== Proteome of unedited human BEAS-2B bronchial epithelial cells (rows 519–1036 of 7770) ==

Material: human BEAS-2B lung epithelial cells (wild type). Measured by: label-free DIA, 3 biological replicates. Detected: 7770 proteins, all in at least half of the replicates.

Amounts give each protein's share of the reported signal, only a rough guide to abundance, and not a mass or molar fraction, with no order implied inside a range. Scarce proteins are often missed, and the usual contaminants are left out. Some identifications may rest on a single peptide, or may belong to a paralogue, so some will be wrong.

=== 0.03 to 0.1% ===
gene_name	accession
ANXA3	P12429
ARCN1	P48444
ARPC1B	O15143
CNN2	Q99439
CS	O75390
CSTB	P04080
CTR9	Q6PD62
ECHS1	P30084
EHD1	Q9H4M9
EIF3A	Q14152
EIF4A3	P38919
ETFA	P13804
FEN1	P39748
GLUD1	P00367
GSR	P00390
GSTP1	P09211
HADHA	P40939
HDLBP	Q00341
IARS1	P41252
IDH2	P48735
IPO5	O00410
LAMP1	P11279
LMNB2	Q03252
MAP1B	P46821
MAT2A	P31153
MCM2	P49736
NAPA	P54920
NSF	P46459
PCMT1	P22061
RANGAP1	P46060
RBBP4	Q09028
SEPTIN7	Q16181
SERPINB6	P35237
SF3B1	O75533
SLC25A6	P12236
SSB	P05455
STRAP	Q9Y3F4
TOMM40	O96008

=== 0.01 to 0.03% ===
gene	protein_id
AARS1	P49588
ABCE1	P61221
ABCF1	Q8NE71
ABRACL	Q9P1F3
ACADM	P11310
ACADVL	P49748
ACAT1	P24752
ACO1	P21399
ACP1	P24666
ACSL3	O95573
ACSL4	O60488
ACTR1A	P61163
ADAM9	Q13443
ADH5	P11766
ADSS2	P30520
AHSA1	O95433
AIMP1	Q12904
AIMP2	Q13155
AIP	O00170
AK2	P54819
ALDH18A1	P54886
ALDH9A1	P49189
ANP32E	Q9BTT0
ANXA11	P50995
AP2M1	Q96CW1
APEH	P13798
API5	Q9BZZ5
APRT	P07741
ARF5	P84085
ARF6	P62330
ARHGAP1	Q07960
ARHGAP17	Q68EM7
ARL6IP1	Q15041
ARL8B	Q9NVJ2
ARPC5L	Q9BPX5
ASPH	Q12797
ATP1B3	P54709
ATP5F1C	P36542
ATP5ME	P56385
ATP5PB	P24539
ATP5PD	O75947
ATP6V0D1	P61421
ATP6V1A	P38606
ATP6V1E1	P36543
BAG2	O95816
BAG6	P46379
BANF1	O75531
BCLAF1	Q9NYF8
BLMH	Q13867
BLVRA	P53004
BSG	P35613
BTF3L4	Q96K17
BUB3	O43684
BZW1	Q7L1Q6
BZW2	Q9Y6E2
CAD	P27708
CAP2	P40123
CAPG	P40121
CAPN1	P07384
CAPN2	P17655
CASP6	P55212
CAV1	Q03135
CAVIN3	Q969G5
CBX5	P45973
CCAR2	Q8N163
CD59	P13987
CDC5L	Q99459
CDK2	P24941
CENPF	P49454
CHCHD3	Q9NX63
CIAPIN1	Q6FI81
CKAP5	Q14008
CLINT1	Q14677
CLTB	P09497
CNBP	P62633
CNOT1	A5YKK6
CNP	P09543
COL1A1	P02452
COLGALT1	Q8NBJ5
COPB1	P53618
COPE	O14579
COPG1	Q9Y678
COPS4	Q9BT78
CORO1B	Q9BR76
CORO1C	Q9ULV4
COX4I1	P13073
COX5B	P10606
COX6B1	P14854
COX7C	P15954
CPNE1	Q99829
CPSF6	Q16630
CRK	P46108
CRKL	P46109
CSPG4	Q6UVK1
CSRP1	P21291
CTBP2	P56545
CTNNA1	P35221
CTNND1	O60716
CTSZ	Q9UBR2
CTTN	Q14247
CUL2	Q13617
CUL4B	Q13620
CYFIP1	Q7L576
CYRIB	Q9NUQ9
DAD1	P61803
DARS1	P14868
DBI	P07108
DBNL	Q9UJU6
DCTN1	Q14203
DDB1	Q16531
DDX1	Q92499
DDX19A	Q9NUU7
DDX21	Q9NR30
DDX6	P26196
DERL1	Q9BUN8
DHFR	P00374
DHX15	O43143
DIABLO	Q9NR28
DIAPH1	O60610
DIRAS2	Q96HU8
DLAT	P10515
DNAJA1	P31689
DNM1L	O00429
DNM2	P50570
DOCK1	Q14185
EEF1E1	O43324
EFHD2	Q96C19
EFTUD2	Q15029
EHD2	Q9NZN4
EHD4	Q9H223
EIF2S1	P05198
EIF2S2	P20042
EIF2S3	P41091
EIF3D	O15371
EIF3G	O75821
EIF3H	O15372
EIF3J	O75822
EIF3L	Q9Y262
EIF3M	Q7L2H7
EIF4A2	Q14240
EIF4E	P06730
EIF5	P55010
EMD	P50402
ENAH	Q8N8S7
EPB41L2	O43491
EPRS1	P07814
ERAP1	Q9NZ08
ERBIN	Q96RT1
ERGIC1	Q969X5
ERLIN2	O94905
ERP44	Q9BS26
ETFB	P38117
FAM50A	Q14320
FAM98B	Q52LJ0
FARSB	Q9NSD9
FKBP10	Q96AY3
FLOT1	O75955
FTH1	P02794
FXR1	P51114
G3BP2	Q9UN86
GALNT2	Q10471
GARS1	P41250
GCN1	Q92616
GDI1	P31150
GFPT1	Q06210
GLOD4	Q9HC38
GLRX3	O76003
GMPPB	Q9Y5P6
GNA11	P29992
GNA13	Q14344
GNAS	P63092
GNS	P15586
GOT1	P17174
GPD2	P43304
GPRC5A	Q8NFJ5
GPS1	Q13098
GRHPR	Q9UBQ7
GSPT1	P15170
GTF2I	P78347
H1-10	Q92522
HACD3	Q9P035
HADH	Q16836
HADHB	P55084
HAT1	O14929
HDAC1	Q13547
HDGF	P51858
HINT1	P49773
HLA-A	P04439
HLA-E	P13747
HM13	Q8TCT9
HMGB2	P26583
HNRNPF	P52597
HNRNPUL2	Q1KMD3
HP1BP3	Q5SSJ5
HPCAL1	P37235
HSBP1	O75506
HSD17B10	Q99714
HSD17B4	P51659
HSPH1	Q92598
ICAM1	P05362
IDH1	O75874
IKBIP	Q70UQ0
IMMT	Q16891
IPO7	O95373
IPO9	Q96P70
ITGA5	P08648
KIF1C	O43896
KPNA2	P52292
KPNA6	O60684
LANCL1	O43813
LARS1	Q9P2J5
LBR	Q14739
LGALS3BP	Q08380
LLGL1	Q15334
LMAN1	P49257
LONP1	P36776
LRRC47	Q8N1G4
LRRIQ3	A6PVS8
LSM8	O95777
LUC7L2	Q9Y383
LYPLA1	O75608
M6PR	P20645
MAD2L1	Q13257
MAGOHB	Q96A72
MANF	P55145
MAT2B	Q9NZL9
MCM5	P33992
MCM6	Q14566
MCM7	P33993
MCTS1	Q9ULC4
MKI67	P46013
MOB1B/MOB1A	Q7L9L4
MPDU1	O75352
MSH6	P52701
MT-ATP6	P00846
MTAP	Q13126
MTHFD1	P11586
MTHFD2	P13995
MYL6	P60660
MYO1C	O00159
MYOF	Q9NZM1
NAA15	Q9BXJ9
NAGK	Q9UJ70
NAMPT	P43490
NANS	Q9NR45
NAXE	Q8NCW5
NCAPH	Q15003
NCEH1	Q6PIU2
NCLN	Q969V3
NDUFA4	O00483
NDUFB4	O95168
NDUFV1	P49821
NDUFV2	P19404
NECAP2	Q9NVZ3
NEK7	Q8TDX7
NNMT	P40261
NOP58	Q9Y2X3
NPC2	P61916
NPLOC4	Q8TAT6
NRAS	P01111
NRM	Q8IXM6
NSDHL	Q15738
NSFL1C	Q9UNZ2
NUDCD1	Q96RS6
NUDT21	O43809
NUMA1	Q14980
NUP62	P37198
NUP93	Q8N1F7
OAT	P04181
PABPC4	Q13310
PABPN1	Q86U42
PACSIN2	Q9UNF0
PAFAH1B1	P43034
PAK2	Q13177
PALLD	Q8WX93
PAPSS2	O95340
PARP1	P09874
PBDC1	Q9BVG4
PDCD5	O14737
PDCD6	O75340
PDCD6IP	Q8WUM4
PDHA1	P08559
PDHB	P11177
PDLIM4	P50479
PDLIM5	Q96HC4
PFDN1	O60925
PFDN2	Q9UHV9
PFKL	P17858
PGLS	O95336
PGP	A6NDG6
PGRMC2	O15173
PITPNB	P48739
PLBD2	Q8NHP8
PLP2	Q04941
PNPO	Q9NVS9
POFUT1	Q9H488
PPIE	Q9UNP9
PPIH	O43447
PPIL1	Q9Y3C6
PPP1CB	P62140
PPP1CC	P36873
PPP2R1B	P30154
PPP3CA	Q08209
PRAF2	O60831
PRCP	P42785
PRKAR1A	P10644
PRPF40A	O75400
PRPF6	O94906
PRPF8	Q6P2Q9
PRPS1	P60891
PSMA4	P25789
PSMA7	O14818
PSMB3	P49720
PSMB6	P28072
PSMB7	Q99436
PSMB8	P28062
PSMB9	P28065
PSMC3	P17980
PSMC6	P62333
PSMD1	Q99460
PSMD11	O00231
PSMD12	O00232
PSMD13	Q9UNM6
PSMD14	O00487
PSMD2	Q13200
PSMD3	O43242
PSMD6	Q15008
PSMD8	P48556
PSMD9	O00233
PTPN11	Q06124
PYCR2	Q96C36
QARS1	P47897
RAB13	P51153
RAB14	P61106
RAB21	Q9UL25
RAB2A	P61019
RAB35	Q15286
RAB3B	P20337
RAB5A	P20339
RABIF	P47224
RAD23A	P54725
RBM14	Q96PK6
RBM3	P98179
RBM4	Q9BWF3
RBM8A	Q9Y5S9
RCC1	P18754
RCC2	Q9P258
RDX	P35241
RFC5	P40937
RHEB	Q15382
ROCK2	O75116
RPA3	P35244
RPL32	P62910
RPL36AL	Q969Q0
RPL37AP8/RPL37A	A6NKH3
RPL39/RPL39P5	P62891
RPL5	P46777
RPL8	P62917
RPS11	P62280
RPS21	P63220
RPS24	P62847
RPS27L	Q71UM5
RPS3A	P61247
RPS4Y1	P22090
RRAS	P10301
RRM1	P23921
RSU1	Q15404
RTCB	Q9Y3I0
SAFB2	Q14151
SAMHD1	Q9Y3Z3
SAP18	O00422
SAR1B	Q9Y6B6
SARS1	P49591
SART3	Q15020
SCARB2	Q14108
SCP2	P22307
SCRN1	Q12765
SDHA	P31040
SEC23A	Q15436
SEC24C	P53992
SEC61A1	P61619
SEC61B	P60468
SEPTIN11	Q9NVA2
SEPTIN9	Q9UHD8
SERBP1	Q8NC51
SERPINB1	P30740
SERPINB2	P05120
SF3A1	Q15459
SF3A2	Q15428
SF3B3	Q15393
SGTA	O43765
SH3BGRL	O75368
SKP1	P63208
SLC1A5	Q15758
SLC25A1	P53007
SLC25A24	Q6NUK1
SLIRP	Q9GZT3
SMAD5	Q99717
SMARCC2	Q8TAQ2
SMC2	O95347
SMC4	Q9NTJ3
SMU1	Q2TAY7
SNRNP200	O75643
SNRNP70	P08621
SNU13	P55769
SNX1	Q13596
SNX12	Q9UMY4
SNX3	O60493
SP100	P23497
SQOR	Q9Y6N5
SRI	P30626
SRP68	Q9UHB9
SRRT	Q9BXP5
ST13	P50502
STAT1	P42224
STT3A	P46977
SUCLA2	Q9P2R7
SUGT1	Q9Y2Z0
SUMO1	P63165
SUPT16H	Q9Y5B9
SYPL1	Q16563
TBCB	Q99426
TES	Q9UGI8
THRAP3	Q9Y2W1
TIAL1	Q01085
TIPRL	O75663
TM9SF2	Q99805
TMED10	P49755
TMEM123	Q8N131
TMEM43	Q9BTV4
TNFAIP2	Q03169
TNPO1	Q92973
TNS3	Q68CZ2
TOMM22	Q9NS69
TOP2A	P11388
TP53	P04637
TPR	P12270
TRIM25	Q14258
TSG101	Q99816
TUBA1C	Q9BQE3
TUBB2A	Q13885
TUBG1	P23258
TXNDC12	O95881
TXNDC17	Q9BRA2
TXNDC9	O14530
TXNL1	O43396
TXNRD1	Q16881
UBA2	Q9UBT2
UBE2E1/UBE2E3/UBE2E2	P51965
UBE2Z	Q9H832
UBFD1	O14562
UBL5	Q9BZL1
UBXN1	Q04323
UFD1	Q92890
UGDH	O60701
UGGT1	Q9NYU2
UGP2	Q16851
UPF1	Q92900
UQCRB	P14927
UQCRC1	P31930
UQCRC2	P22695
UROD	P06132
USP14	P54578
USP5	P45974
USP9X	Q93008
VARS1	P26640
VBP1	P61758
VPS35	Q96QK1
VTA1	Q9NP79
WBP2	Q969T9
WNK1	Q9H4A3
XPO1	O14980
XRN2	Q9H0D6
YAP1	P46937
YARS1	P54577
YBX3	P16989
YWHAH	Q04917
ZNF185	O15231
ZNF512	Q96ME7
ZYX	Q15942